Xenopus laevis adsl.L – Adenylosuccinate lyase

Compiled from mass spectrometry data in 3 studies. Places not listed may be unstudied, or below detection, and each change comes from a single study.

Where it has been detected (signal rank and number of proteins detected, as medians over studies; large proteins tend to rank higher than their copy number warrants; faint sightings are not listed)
- oocytes  #360 of 5100 (1 study)
- D11 blastomere  #230 of 430 (1 study)
- animal cap blastomeres  #430 of 740 (1 study)

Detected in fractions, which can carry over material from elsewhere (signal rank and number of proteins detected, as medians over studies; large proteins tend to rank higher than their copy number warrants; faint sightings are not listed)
- D11 blastomere, aspirated subcellular portion  #210 of 1200 (1 study)